# ABHD16A, Abhydrolase domain containing 16A in Canis lupus

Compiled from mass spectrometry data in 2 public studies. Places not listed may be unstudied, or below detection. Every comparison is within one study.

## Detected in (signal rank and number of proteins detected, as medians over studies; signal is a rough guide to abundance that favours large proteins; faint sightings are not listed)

- endothelial colony-forming cells	rank 3400 of 7200 (1 study)

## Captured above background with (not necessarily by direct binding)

- anti-GFP pull-downs from MDCK-C7 cells expressing tagged human claudins or GFP; claudin 15 pull-down vs GFP alone: 2.5× (n=4)
- anti-GFP pull-downs from MDCK-C7 cells expressing tagged human claudins or GFP; claudin 18.1 pull-down vs GFP alone: 2.8× (n=4)
- anti-GFP pull-downs from MDCK-C7 cells expressing tagged human claudins or GFP; claudin 18.2 pull-down vs GFP alone: 2.7× (n=4)
- anti-GFP pull-downs from MDCK-C7 cells expressing tagged human claudins or GFP; claudin 24 pull-down vs GFP alone: 3.3× (n=4)